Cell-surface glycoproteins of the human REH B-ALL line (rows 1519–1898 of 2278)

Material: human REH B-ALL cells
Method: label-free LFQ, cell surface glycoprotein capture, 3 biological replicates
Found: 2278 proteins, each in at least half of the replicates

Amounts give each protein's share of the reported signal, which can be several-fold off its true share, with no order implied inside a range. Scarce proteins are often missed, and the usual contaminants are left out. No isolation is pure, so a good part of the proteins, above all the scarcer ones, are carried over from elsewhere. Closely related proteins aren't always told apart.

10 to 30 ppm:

| gene name | description | known location |
| --- | --- | --- |
| AAAS | Aladin | nucleus and nuclear pore complex |
| ACADM | Medium-chain specific acyl-CoA dehydrogenase, mitochondrial | mitochondrion |
| ACADSB | Short/branched chain specific acyl-CoA dehydrogenase, mitochondrial | mitochondrion |
| ACOT2/ACOT1 | Acyl-coenzyme A thioesterase 2, mitochondrial | mitochondrion |
| ACOT9 | Acyl-coenzyme A thioesterase 9, mitochondrial | mitochondrion |
| ACSL4 | Long-chain-fatty-acid--CoA ligase 4 | mitochondrion and peroxisome |
| ACVR1 | Activin receptor type-1 | membrane |
| ACVR1B | Activin receptor type-1B | cell membrane |
| ADGRL1 | Adhesion G protein-coupled receptor L1 | cell membrane and cell projection |
| ADSL | Adenylosuccinate lyase |  |
| AGPAT5 | 1-acyl-sn-glycerol-3-phosphate acyltransferase epsilon | endoplasmic reticulum and nucleus |
| AK2 | Adenylate kinase 2, mitochondrial | mitochondrion |
| ALDH9A1 | 4-trimethylaminobutyraldehyde dehydrogenase | cytoplasm and cytosol |
| ALG6 | Dolichyl pyrophosphate Man9GlcNAc2 alpha-1,3-glucosyltransferase | endoplasmic reticulum |
| ANKH | Mineralization regulator ANKH | cell membrane |
| ANKRD44 | Serine/threonine-protein phosphatase 6 regulatory ankyrin repeat subunit B |  |
| ANTXR2 | Anthrax toxin receptor 2 | cell membrane and endoplasmic reticulum |
| ANXA7 | Annexin A7 |  |
| AP1G1 | AP-1 complex subunit gamma-1 | Golgi and cytoplasmic vesicle |
| AP1M1 | AP-1 complex subunit mu-1 | Golgi and cytoplasmic vesicle |
| APBB1IP | Amyloid beta A4 precursor protein-binding family B member 1-interacting protein | cell membrane and cell projection |
| API5 | Apoptosis inhibitor 5 | nucleus and cytoplasm |
| AQR | RNA helicase aquarius | nucleus and nucleoplasm |
| ARFGAP1 | ADP-ribosylation factor GTPase-activating protein 1 | cytoplasm and Golgi |
| ARFGEF1 | Brefeldin A-inhibited guanine nucleotide-exchange protein 1 | cytoplasm and perinuclear region |
| ARG1 | Arginase-1 | cytoplasm and cytoplasmic granule |
| ARHGEF18 | Rho guanine nucleotide exchange factor 18 | cytoplasm and cytoskeleton |
| ARHGEF6 | Rho guanine nucleotide exchange factor 6 | cell projection and lamellipodium |
| ARID1A | AT-rich interactive domain-containing protein 1A | nucleus |
| ARMC6 | Armadillo repeat-containing protein 6 |  |
| ARPC2 | Actin-related protein 2/3 complex subunit 2 | cytoplasm and cytoskeleton |
| ASCC3 | Activating signal cointegrator 1 complex subunit 3 | nucleus and cytoplasm |
| ATAD2 | ATPase family AAA domain-containing protein 2 | nucleus |
| ATP2B1 | Plasma membrane calcium-transporting ATPase 1 | cell membrane and basolateral cell membrane |
| ATP6AP1 | V-type proton ATPase subunit S1 | endoplasmic reticulum and cytoplasmic vesicle |
| ATP6V0D1 | V-type proton ATPase subunit d 1 | membrane and lysosome |
| ATP6V1H | V-type proton ATPase subunit H | cytoplasmic vesicle and clathrin-coated vesicle membrane |
| AUP1 | Lipid droplet-regulating VLDL assembly factor AUP1 | endoplasmic reticulum and lipid droplet |
| BAG2 | BAG family molecular chaperone regulator 2 |  |
| BCAP31 | B-cell receptor-associated protein 31 | endoplasmic reticulum |
| BCKDHB | 2-oxoisovalerate dehydrogenase subunit beta, mitochondrial | mitochondrion |
| BOP1 | Ribosome biogenesis protein BOP1 | nucleus and nucleolus |
| BZW1 | eIF5-mimic protein 2 |  |
| BZW2 | eIF5-mimic protein 1 | cytoplasm |
| CAPNS1 | Calpain small subunit 1 | cytoplasm and cell membrane |
| CAPRIN1 | Caprin-1 | cytoplasm and cytoplasmic ribonucleoprotein granule |
| CARMIL2 | Capping protein, Arp2/3 and myosin-I linker protein 2 | cytoplasm and cytoskeleton |
| CBFB | Core-binding factor subunit beta | nucleus |
| CBX4 | E3 SUMO-protein ligase CBX4 | nucleus |
| CD320 | CD320 antigen | cell membrane |
| CD79B | B-cell antigen receptor complex-associated protein beta chain | cell membrane |
| CDC45 | Cell division control protein 45 homolog | nucleus and chromosome |
| CDK2 | Cyclin-dependent kinase 2 | cytoplasm and cytoskeleton |
| CDS2 | Phosphatidate cytidylyltransferase 2 | endoplasmic reticulum |
| CERS2 | Ceramide synthase 2 | endoplasmic reticulum |
| CHD3 | Chromodomain-helicase-DNA-binding protein 3 | nucleus and pml body |
| CHERP | Calcium homeostasis endoplasmic reticulum protein | cytoplasm and perinuclear region |
| CLIC1 | Chloride intracellular channel protein 1 | nucleus and cytoplasm |
| CLN6 | Ceroid-lipofuscinosis neuronal protein 6 | endoplasmic reticulum |
| CLPTM1 | Putative lipid scramblase CLPTM1 | membrane |
| CLPTM1L | Lipid scramblase CLPTM1L | endoplasmic reticulum |
| CNN2 | Calponin-2 |  |
| COQ5 | 2-methoxy-6-polyprenyl-1,4-benzoquinol methylase, mitochondrial | mitochondrion |
| COQ8A | Atypical kinase COQ8A, mitochondrial | mitochondrion |
| CPSF3 | Cleavage and polyadenylation specificity factor subunit 3 | nucleus |
| CSK | Tyrosine-protein kinase CSK | cytoplasm and cell membrane |
| CSNK2B | Casein kinase II subunit beta | nucleus |
| CTSD | Cathepsin D | lysosome and melanosome |
| CWC22 | Pre-mRNA-splicing factor CWC22 homolog | nucleus |
| CYB5B | Cytochrome b5 type B | mitochondrion |
| CYRIB | CYFIP-related Rac1 interactor B | membrane and mitochondrion |
| DDX19B | ATP-dependent RNA helicase DDX19B | cytoplasm and nucleus |
| DDX28 | Probable ATP-dependent RNA helicase DDX28 | nucleus and mitochondrion |
| DDX47 | Probable ATP-dependent RNA helicase DDX47 | nucleus and nucleolus |
| DDX51 | ATP-dependent RNA helicase DDX51 | nucleus and nucleolus |
| DERL2 | Derlin-2 | endoplasmic reticulum |
| DHX30 | ATP-dependent RNA helicase DHX30 | cytoplasm and mitochondrion |
| DHX37 | Probable ATP-dependent RNA helicase DHX37 | nucleus and nucleolus |
| DIS3 | Exosome complex exonuclease RRP44 | cytoplasm and nucleus |
| DNAJA3 | DnaJ homolog subfamily A member 3, mitochondrial | mitochondrion and cytoplasm |
| DNAJC11 | DnaJ homolog subfamily C member 11 | mitochondrion |
| DNAJC7 | DnaJ homolog subfamily C member 7 | cytoplasm and nucleus |
| DNASE1L1 | Deoxyribonuclease-1-like 1 | endoplasmic reticulum |
| DNM1L | Dynamin-1-like protein | cytoplasm and cytosol |
| DNTTIP2 | Deoxynucleotidyltransferase terminal-interacting protein 2 | nucleus and nucleolus |
| DPF2 | Zinc finger protein ubi-d4 | nucleus and cytoplasm |
| DRG1 | Developmentally-regulated GTP-binding protein 1 | nucleus and cytoplasm |
| EARS2 | Nondiscriminating glutamyl-tRNA synthetase EARS2, mitochondrial | mitochondrion |
| EED | Polycomb protein EED | nucleus and chromosome |
| EFNB3 | Ephrin-B3 | membrane |
| EIF2AK2 | Interferon-induced, double-stranded RNA-activated protein kinase | cytoplasm and nucleus |
| EIF2B5 | Translation initiation factor eIF2B subunit epsilon | cytoplasm and cytosol |
| EIF2S1 | Eukaryotic translation initiation factor 2 subunit 1 | cytoplasm and stress granule |
| EIF3M | Eukaryotic translation initiation factor 3 subunit M | cytoplasm |
| EIF4G2 | Eukaryotic translation initiation factor 4 gamma 2 |  |
| EIF5B | Eukaryotic translation initiation factor 5B | cytoplasm |
| EIF6 | Eukaryotic translation initiation factor 6 | cytoplasm and nucleus |
| ELAC2 | Zinc phosphodiesterase ELAC protein 2 | mitochondrion and nucleus |
| ELMO1 | Engulfment and cell motility protein 1 | cytoplasm and cell membrane |
| ENPP4 | Bis(5'-adenosyl)-triphosphatase ENPP4 | cell membrane |
| ERBIN | Erbin | cell junction and hemidesmosome |
| ERG | Transcriptional regulator ERG | nucleus and cytoplasm |
| ERP29 | Endoplasmic reticulum resident protein 29 | endoplasmic reticulum and melanosome |
| ETFB | Electron transfer flavoprotein subunit beta | mitochondrion |
| ETHE1 | Persulfide dioxygenase ETHE1, mitochondrial | cytoplasm and nucleus |
| EVI2A | Protein EVI2A | membrane |
| EXOC3 | Exocyst complex component 3 | cytoplasm and perinuclear region |
| EXOC4 | Exocyst complex component 4 | midbody and midbody ring |
| EXOSC10 | Exosome complex component 10 | cytoplasm and nucleus |
| EZR | Ezrin | apical cell membrane and cell projection |
| FAM3C | Protein FAM3C | secreted and cytoplasmic vesicle |
| FAM98B | Protein FAM98B | nucleus and cytoplasm |
| FIP1L1 | Pre-mRNA 3'-end-processing factor FIP1 | nucleus |
| FKBP4 | Peptidyl-prolyl cis-trans isomerase FKBP4 | cytoplasm and cytosol |
| FKBP5 | Peptidyl-prolyl cis-trans isomerase FKBP5 | cytoplasm and nucleus |
| FKBP8 | Peptidyl-prolyl cis-trans isomerase FKBP8 | mitochondrion |
| FLNB | Filamin-B | cytoplasm and cell cortex |
| FXR1 | RNA-binding protein FXR1 | cytoplasm and cytoplasmic ribonucleoprotein granule |
| G6PD | Glucose-6-phosphate 1-dehydrogenase | cytoplasm and cytosol |
| GAK | Cyclin-G-associated kinase | cytoplasm and perinuclear region |
| GAPVD1 | GTPase-activating protein and VPS9 domain-containing protein 1 | membrane and endosome |
| GBF1 | Golgi-specific brefeldin A-resistance guanine nucleotide exchange factor 1 | Golgi and endoplasmic reticulum |
| GK/GK3 | Glycerol kinase | mitochondrion and nucleus |
| GNS | N-acetylglucosamine-6-sulfatase | lysosome |
| GPR180 | Integral membrane protein GPR180 | membrane |
| GPRC5B | G-protein coupled receptor family C group 5 member B | cell membrane and cytoplasmic vesicle membrane |
| GPX1 | Glutathione peroxidase 1 | cytoplasm and mitochondrion |
| GRPEL1 | GrpE protein homolog 1, mitochondrial | mitochondrion |
| GTF3C3 | General transcription factor 3C polypeptide 3 | nucleus |
| GTF3C5 | General transcription factor 3C polypeptide 5 | nucleus |
| HBS1L | HBS1-like protein | cytoplasm |
| HCLS1 | Hematopoietic lineage cell-specific protein | membrane and cytoplasm |
| HEXA | Beta-hexosaminidase subunit alpha | lysosome |
| HLA-DMB | HLA class II histocompatibility antigen, DM beta chain | late endosome membrane and lysosome |
| HSD17B11 | Estradiol 17-beta-dehydrogenase 11 | endoplasmic reticulum and lipid droplet |
| HSDL1 | Inactive hydroxysteroid dehydrogenase-like protein 1 | mitochondrion |
| HSDL2 | Hydroxysteroid dehydrogenase-like protein 2 | peroxisome and mitochondrion |
| HSPA13 | Heat shock 70 kDa protein 13 | microsome and endoplasmic reticulum |
| HVCN1 | Voltage-gated hydrogen channel 1 | cell membrane and apical cell membrane |
| IARS2 | Isoleucine--tRNA ligase, mitochondrial | mitochondrion |
| IDH3B | Isocitrate dehydrogenase [NAD] subunit beta, mitochondrial | mitochondrion |
| IFI30 | Gamma-interferon-inducible lysosomal thiol reductase | secreted and lysosome |
| IFITM3/IFITM1 | Interferon-induced transmembrane protein 3 | cell membrane and late endosome membrane |
| IL17RA | Interleukin-17 receptor A | cell membrane and secreted |
| INTS3 | Integrator complex subunit 3 | nucleus and cytoplasm |
| IPO11 | Importin-11 | cytoplasm and nucleus |
| ISG15 | Ubiquitin-like protein ISG15 | cytoplasm and secreted |
| ITM2B | Integral membrane protein 2B | Golgi and cell membrane |
| KDM1A | Lysine-specific histone demethylase 1A | nucleus and chromosome |
| KIF11 | Kinesin-like protein KIF11 | cytoplasm and cytoskeleton |
| KIF22 | Kinesin-like protein KIF22 | nucleus and cytoplasm |
| KIF2C | Kinesin-like protein KIF2C | cytoplasm and cytoskeleton |
| KIF5B | Kinesin-1 heavy chain | cytoplasm and cytoskeleton |
| KIFC1 | Kinesin-like protein KIFC1 | nucleus and cytoplasm |
| KIRREL2 | Kin of IRRE-like protein 2 | cell membrane |
| KNTC1 | Kinetochore-associated protein 1 | cytoplasm and nucleus |
| LAP3 | Cytosol aminopeptidase | cytoplasm |
| LCLAT1 | Lysocardiolipin acyltransferase 1 | endoplasmic reticulum |
| LEF1 | Lymphoid enhancer-binding factor 1 | nucleus |
| LIG1 | DNA ligase 1 | nucleus |
| LIMA1 | LIM domain and actin-binding protein 1 | cytoplasm and cell junction |
| LMBRD2 | G-protein coupled receptor-associated protein LMBRD2 | cell membrane |
| LRFN4 | Leucine-rich repeat and fibronectin type-III domain-containing protein 4 | membrane |
| LRRFIP1 | Leucine-rich repeat flightless-interacting protein 1 | nucleus and cytoplasm |
| LYN | Tyrosine-protein kinase Lyn | cell membrane and nucleus |
| MAN1A2 | Mannosyl-oligosaccharide 1,2-alpha-mannosidase IB | Golgi |
| MAN1B1 | Endoplasmic reticulum mannosyl-oligosaccharide 1,2-alpha-mannosidase | endoplasmic reticulum |
| MARK2 | Serine/threonine-protein kinase MARK2 | cell membrane and cytoplasm |
| MBNL1/MBNL2 | Muscleblind-like protein 1 | nucleus and cytoplasm |
| MDC1 | Mediator of DNA damage checkpoint protein 1 | nucleus and chromosome |
| MEGF9 | Multiple epidermal growth factor-like domains protein 9 | membrane |
| MESD | LRP chaperone MESD | endoplasmic reticulum |
| METTL13 | eEF1A lysine and N-terminal methyltransferase | cytoplasm and nucleus |
| MMTAG2 | Multiple myeloma tumor-associated protein 2 |  |
| MPDU1 | Mannose-P-dolichol utilization defect 1 protein | membrane |
| MRPL12 | Large ribosomal subunit protein bL12m | mitochondrion |
| MRPL22 | Large ribosomal subunit protein uL22m | mitochondrion |
| MRPL24 | Large ribosomal subunit protein uL24m | mitochondrion |
| MRPL45 | Large ribosomal subunit protein mL45 | mitochondrion |
| MRPL47 | Large ribosomal subunit protein uL29m | mitochondrion |
| MRPL50 | Large ribosomal subunit protein mL50 | mitochondrion |
| MRPS10 | Small ribosomal subunit protein uS10m | mitochondrion |
| MRPS12 | Small ribosomal subunit protein uS12m | mitochondrion |
| MRPS18B | Small ribosomal subunit protein mS40 | mitochondrion |
| MRPS2 | Small ribosomal subunit protein uS2m | mitochondrion |
| MRPS23 | Small ribosomal subunit protein mS23 | mitochondrion |
| MRPS24 | Small ribosomal subunit protein uS3m | mitochondrion |
| MT-ND4 | NADH-ubiquinone oxidoreductase chain 4 | mitochondrion |
| MTF2 | Metal-response element-binding transcription factor 2 | nucleus |
| MTPAP | Poly(A) RNA polymerase, mitochondrial | cytoplasm and mitochondrion |
| NAA15 | N-alpha-acetyltransferase 15, NatA auxiliary subunit | cytoplasm and nucleus |
| NACA | Nascent polypeptide-associated complex subunit alpha | cytoplasm and nucleus |
| NDRG3 | Protein NDRG3 |  |
| NDUFA2 | NADH dehydrogenase [ubiquinone] 1 alpha subcomplex subunit 2 | mitochondrion |
| NDUFB9 | NADH dehydrogenase [ubiquinone] 1 beta subcomplex subunit 9 | mitochondrion |
| NDUFS7 | NADH dehydrogenase [ubiquinone] iron-sulfur protein 7, mitochondrial | mitochondrion |
| NEK9 | Serine/threonine-protein kinase Nek9 | cytoplasm and nucleus |
| NEU3 | Sialidase-3 | cell membrane and membrane |
| NIPSNAP2 | Protein NipSnap homolog 2 | mitochondrion |
| NOB1 | RNA-binding protein NOB1 | nucleus |
| NOL6 | Nucleolar protein 6 | nucleus and nucleolus |
| NOM1 | Nucleolar MIF4G domain-containing protein 1 | nucleus and nucleolus |
| NOP10 | H/ACA ribonucleoprotein complex subunit 3 | nucleus and nucleolus |
| NPC1 | NPC intracellular cholesterol transporter 1 | late endosome membrane and lysosome |
| NRAS/HRAS | GTPase NRas | cell membrane and Golgi |
| NSF | Vesicle-fusing ATPase | cytoplasm |
| NUP153 | Nuclear pore complex protein Nup153 | nucleus and nuclear pore complex |
| OAS2 | 2'-5'-oligoadenylate synthase 2 | cytoplasm and perinuclear region |
| OAT | Ornithine aminotransferase, mitochondrial | mitochondrion |
| OLA1 | Obg-like ATPase 1 | cytoplasm and nucleus |
| ORAI3 | Protein orai-3 | cell membrane |
| ORC3 | Origin recognition complex subunit 3 | nucleus and chromosome |
| OSGEP | tRNA N6-adenosine threonylcarbamoyltransferase | cytoplasm and nucleus |
| OTUB1 | Ubiquitin thioesterase OTUB1 | cytoplasm |
| OXA1L | Mitochondrial inner membrane protein OXA1L | mitochondrion |
| P4HA1 | Prolyl 4-hydroxylase subunit alpha-1 | endoplasmic reticulum |
| PCYOX1 | Prenylcysteine oxidase 1 | lysosome |
| PDHA1 | Pyruvate dehydrogenase E1 component subunit alpha, somatic form, mitochondrial | mitochondrion |
| PDHX | Pyruvate dehydrogenase protein X component, mitochondrial | mitochondrion |
| PDLIM7 | PDZ and LIM domain protein 7 | cytoplasm and cytoskeleton |
| PGAP6 | Post-GPI attachment to proteins factor 6 | cell membrane and lysosome |
| PHF5A | PHD finger-like domain-containing protein 5A | nucleus |
| PHIP | PH-interacting protein | nucleus |
| PIK3R1 | Phosphatidylinositol 3-kinase regulatory subunit alpha |  |
| PIK3R4 | Phosphoinositide 3-kinase regulatory subunit 4 | late endosome and cytoplasmic vesicle |
| PKP1 | Plakophilin-1 | cell junction and desmosome |
| PLAA | Phospholipase A-2-activating protein | nucleus and cytoplasm |
| PLIN3 | Perilipin-3 | lipid droplet and endosome membrane |
| PNPT1 | Polyribonucleotide nucleotidyltransferase 1, mitochondrial | cytoplasm and mitochondrion |
| POLD3 | DNA polymerase delta subunit 3 | cytoplasm and nucleus |
| POLDIP2 | Polymerase delta-interacting protein 2 | mitochondrion and nucleus |
| POLDIP3 | Polymerase delta-interacting protein 3 | nucleus and cytoplasm |
| POLR1A | DNA-directed RNA polymerase I subunit RPA1 | nucleus and nucleolus |
| POLR1E | DNA-directed RNA polymerase I subunit RPA49 | nucleus and nucleolus |
| POLR2H | DNA-directed RNA polymerases I, II, and III subunit RPABC3 | nucleus and nucleolus |
| POLRMT | DNA-directed RNA polymerase, mitochondrial | mitochondrion |
| POP1 | Ribonucleases P/MRP protein subunit POP1 | nucleus and nucleolus |
| PPIB | Peptidyl-prolyl cis-trans isomerase B | virion and endoplasmic reticulum |
| PPM1F | Protein phosphatase 1F |  |
| PPP1CC | Serine/threonine-protein phosphatase PP1-gamma catalytic subunit | cytoplasm and nucleus |
| PPP1R18 | Phostensin | cytoplasm and cytoskeleton |
| PPP2CA/PPP2CB | Serine/threonine-protein phosphatase 2A catalytic subunit alpha isoform | cytoplasm and nucleus |
| PPP3CA/PPP3CB | Protein phosphatase 3 catalytic subunit alpha | cytoplasm and cell membrane |
| PPP6R3 | Serine/threonine-protein phosphatase 6 regulatory subunit 3 | cytoplasm and nucleus |
| PRCP | Lysosomal Pro-X carboxypeptidase | lysosome |
| PRDX5 | Peroxiredoxin-5, mitochondrial | mitochondrion and cytoplasm |
| PRPF38A | Pre-mRNA-splicing factor 38A | nucleus |
| PRPF4 | U4/U6 small nuclear ribonucleoprotein Prp4 | nucleus |
| PSIP1 | PC4 and SFRS1-interacting protein | nucleus |
| PSMA7 | Proteasome subunit alpha type-7 | cytoplasm and nucleus |
| PSMB1 | Proteasome subunit beta type-1 | cytoplasm and nucleus |
| PSMD12 | 26S proteasome non-ATPase regulatory subunit 12 |  |
| PSMD14 | 26S proteasome non-ATPase regulatory subunit 14 |  |
| PSMD4 | 26S proteasome non-ATPase regulatory subunit 4 |  |
| PSMD7 | 26S proteasome non-ATPase regulatory subunit 7 |  |
| PTCD2 | Pentatricopeptide repeat-containing protein 2, mitochondrial | mitochondrion |
| PTPN11 | Tyrosine-protein phosphatase non-receptor type 11 | cytoplasm and nucleus |
| PTPN2 | Tyrosine-protein phosphatase non-receptor type 2 | endoplasmic reticulum and nucleus |
| PTPRB | Receptor-type tyrosine-protein phosphatase beta | membrane |
| PUM1 | Pumilio homolog 1 | cytoplasm and p-body |
| PYGB | Glycogen phosphorylase, brain form |  |
| RAB1A | Ras-related protein Rab-1A | Golgi and endoplasmic reticulum |
| RAB27A | Ras-related protein Rab-27A | membrane and melanosome |
| RABL6 | Rab-like protein 6 | cytoplasm and nucleus |
| RAF1 | RAF proto-oncogene serine/threonine-protein kinase | cytoplasm and cell membrane |
| RANGAP1 | Ran GTPase-activating protein 1 | cytoplasm and nucleus |
| RAP2C | Ras-related protein Rap-2c | cytoplasm and recycling endosome membrane |
| RBBP6 | E3 ubiquitin-protein ligase RBBP6 | nucleus and nucleolus |
| RCC1 | Regulator of chromosome condensation | nucleus and chromosome |
| RCL1 | RNA 3'-terminal phosphate cyclase-like protein | nucleus and nucleolus |
| RECQL | ATP-dependent DNA helicase Q1 | nucleus |
| REPIN1 | DNA-binding protein REPIN1 | nucleus and cytoplasm |
| RHEB | GTP-binding protein Rheb | endomembrane system and lysosome |
| RHOT1 | Mitochondrial Rho GTPase 1 | mitochondrion |
| RIC8A | Chaperone Ric-8A | cytoplasm and cell cortex |
| RNH1 | Ribonuclease inhibitor | cytoplasm and nucleus |
| RNPS1 | RNA-binding protein with serine-rich domain 1 | nucleus and cytoplasm |
| RO60 | RNA-binding protein RO60 | cytoplasm |
| RPL26L1 | Ribosomal protein uL24-like |  |
| RPS19 | Small ribosomal subunit protein eS19 | cytoplasm and nucleus |
| RPS6KA1 | Ribosomal protein S6 kinase alpha-1 | nucleus and cytoplasm |
| RPTOR | Regulatory-associated protein of mTOR | lysosome and cytoplasm |
| RRAS2 | Ras-related protein R-Ras2 | cell membrane and Golgi |
| RSBN1 | Lysine-specific demethylase 9 | nucleus |
| RTF1 | RNA polymerase-associated protein RTF1 homolog | nucleus and nucleoplasm |
| SAE1 | SUMO-activating enzyme subunit 1 | nucleus |
| SAP18 | Histone deacetylase complex subunit SAP18 | nucleus and cytoplasm |
| SART1 | U4/U6.U5 tri-snRNP-associated protein 1 | nucleus |
| SDF4 | 45 kDa calcium-binding protein | Golgi and cytoplasm |
| SEC22B | Vesicle-trafficking protein SEC22b | endoplasmic reticulum and Golgi |
| SEC62 | Translocation protein SEC62 | endoplasmic reticulum |
| SEPTIN1 | Septin-1 | cytoplasm and cytoskeleton |
| SERINC1 | Serine incorporator 1 | endoplasmic reticulum |
| SF1 | Splicing factor 1 | nucleus |
| SFXN2 | Sideroflexin-2 | mitochondrion |
| SLC16A3 | Monocarboxylate transporter 4 | cell membrane and basolateral cell membrane |
| SLC22A5 | Organic cation/carnitine transporter 2 | cell membrane and apical cell membrane |
| SLC25A15 | Mitochondrial ornithine transporter 1 | mitochondrion |
| SLC25A24 | Mitochondrial adenyl nucleotide antiporter SLC25A24 | mitochondrion |
| SLC35B2 | Adenosine 3'-phospho 5'-phosphosulfate transporter 1 | Golgi |
| SLC9A6 | Sodium/hydrogen exchanger 6 | endosome membrane and recycling endosome membrane |
| SLCO4A1 | Solute carrier organic anion transporter family member 4A1 | cell membrane |
| SLFN11 | Schlafen family member 11 | nucleus and chromosome |
| SLIRP | SRA stem-loop-interacting RNA-binding protein, mitochondrial | mitochondrion and nucleus |
| SMARCA2 | SWI/SNF-related matrix-associated actin-dependent regulator of chromatin subfamily A member 2 | nucleus |
| SMARCAD1 | SWI/SNF-related matrix-associated actin-dependent regulator of chromatin subfamily A containing DEAD/H box 1 | nucleus and chromosome |
| SMARCB1 | SWI/SNF-related matrix-associated actin-dependent regulator of chromatin subfamily B member 1 | nucleus |
| SMU1 | WD40 repeat-containing protein SMU1 | cytoplasm and nucleus |
| SNRNP40 | U5 small nuclear ribonucleoprotein 40 kDa protein | nucleus |
| SNRPB2 | U2 small nuclear ribonucleoprotein B'' | nucleus |
| SNRPF | Small nuclear ribonucleoprotein F | cytoplasm and cytosol |
| SNW1 | SNW domain-containing protein 1 | nucleus |
| SOAT1 | Sterol O-acyltransferase 1 | endoplasmic reticulum |
| SORL1 | Sortilin-related receptor | Golgi and endosome membrane |
| SP3 | Transcription factor Sp3 | nucleus and pml body |
| SPTLC2 | Serine palmitoyltransferase 2 | endoplasmic reticulum |
| SRC | Proto-oncogene tyrosine-protein kinase Src | cell membrane and mitochondrion |
| SRM | Spermidine synthase |  |
| SRPK1 | SRSF protein kinase 1 | cytoplasm and nucleus |
| SRRT | Serrate RNA effector molecule homolog | nucleus and nucleoplasm |
| SSB | Lupus La protein | nucleus |
| STAT1 | Signal transducer and activator of transcription 1-alpha/beta | cytoplasm and nucleus |
| STK10 | Serine/threonine-protein kinase 10 | cell membrane |
| STK26 | Serine/threonine-protein kinase 26 | cytoplasm and Golgi |
| STXBP3 | Syntaxin-binding protein 3 | cytoplasm and cytosol |
| SUCLG1 | Succinate--CoA ligase [ADP/GDP-forming] subunit alpha, mitochondrial | mitochondrion |
| SUCLG2 | Succinate--CoA ligase [GDP-forming] subunit beta, mitochondrial | mitochondrion |
| SUN1 | SUN domain-containing protein 1 | nucleus |
| SYMPK | Symplekin | cytoplasm and cytoskeleton |
| SYNE3 | Nesprin-3 | nucleus and rough endoplasmic reticulum |
| TAOK3 | Serine/threonine-protein kinase TAO3 | cytoplasm and cell membrane |
| TARS2 | Threonine--tRNA ligase, mitochondrial | mitochondrion |
| TBL3 | Transducin beta-like protein 3 | nucleus and nucleolus |
| TCERG1 | Transcription elongation regulator 1 | nucleus |
| THAP11 | THAP domain-containing protein 11 | nucleus and cytoplasm |
| TIMM23/TIMM23B | Mitochondrial import inner membrane translocase subunit Tim23 | mitochondrion |
| TKT | Transketolase |  |
| TM9SF2 | Transmembrane 9 superfamily member 2 | endosome membrane and Golgi |
| TMED4 | Transmembrane emp24 domain-containing protein 4 | endoplasmic reticulum |
| TMEFF1 | Tomoregulin-1 | cell membrane |
| TMEM117 | Transmembrane protein 117 | cell membrane |
| TNFRSF21 | Tumor necrosis factor receptor superfamily member 21 | cell membrane |
| TPI1 | Triosephosphate isomerase | cytoplasm |
| TRA2B | Transformer-2 protein homolog beta | nucleus |
| TRAM1 | Translocating chain-associated membrane protein 1 | endoplasmic reticulum |
| TRIP12 | E3 ubiquitin-protein ligase TRIP12 | nucleus and nucleoplasm |
| TRPM4 | Transient receptor potential cation channel subfamily M member 4 | cell membrane and endoplasmic reticulum |
| TRRAP | Transformation/transcription domain-associated protein | nucleus |
| TTF2 | Transcription termination factor 2 | cytoplasm and nucleus |
| TUBB3 | Tubulin beta-3 chain | cytoplasm and cytoskeleton |
| TXNL1 | Thioredoxin-like protein 1 | cytoplasm and nucleus |
| UBAC2 | Ubiquitin-associated domain-containing protein 2 | endoplasmic reticulum |
| UBE2L6 | Ubiquitin/ISG15-conjugating enzyme E2 L6 |  |
| UBE3A | Ubiquitin-protein ligase E3A | cytoplasm and nucleus |
| UBR5 | E3 ubiquitin-protein ligase UBR5 | nucleus and cytoplasm |
| UPF2 | Regulator of nonsense transcripts 2 | cytoplasm and perinuclear region |
| USP10 | Ubiquitin carboxyl-terminal hydrolase 10 | cytoplasm and nucleus |
| USP11 | Ubiquitin carboxyl-terminal hydrolase 11 | nucleus and cytoplasm |
| USP24 | Ubiquitin carboxyl-terminal hydrolase 24 |  |
| USP36 | Ubiquitin carboxyl-terminal hydrolase 36 | nucleus and nucleolus |
| UTP6 | U3 small nucleolar RNA-associated protein 6 homolog | nucleus and nucleolus |
| VAPB | Vesicle-associated membrane protein-associated protein B/C | endoplasmic reticulum |
| VAV2 | Guanine nucleotide exchange factor VAV2 |  |
| WAPL | Wings apart-like protein homolog | nucleus and chromosome |
| WASHC4 | WASH complex subunit 4 | early endosome |
| WDHD1 | WD repeat and HMG-box DNA-binding protein 1 | nucleus and nucleoplasm |
| WDR1 | WD repeat-containing protein 1 | cytoplasm and cytoskeleton |
| WDR33 | pre-mRNA 3' end processing protein WDR33 | nucleus |
| WDR36 | WD repeat-containing protein 36 | nucleus and nucleolus |
| WDR43 | WD repeat-containing protein 43 | nucleus and nucleolus |
| WRNIP1 | ATPase WRNIP1 | nucleus and cytoplasm |
| XAB2 | Pre-mRNA-splicing factor SYF1 | nucleus |
| ZC3H11A | Zinc finger CCCH domain-containing protein 11A | nucleus |
| ZC3H4 | Zinc finger CCCH domain-containing protein 4 | chromosome |
| ZC3HAV1L | Zinc finger CCCH-type antiviral protein 1-like |  |
| ZMPSTE24 | CAAX prenyl protease 1 homolog | endoplasmic reticulum and nucleus |
| ZNF146 | Zinc finger protein OZF | nucleus |
| ZNF148 | Zinc finger protein 148 | nucleus |
| ZNF24 | Zinc finger protein 24 | nucleus |
| ZNF281 | Zinc finger protein 281 | nucleus |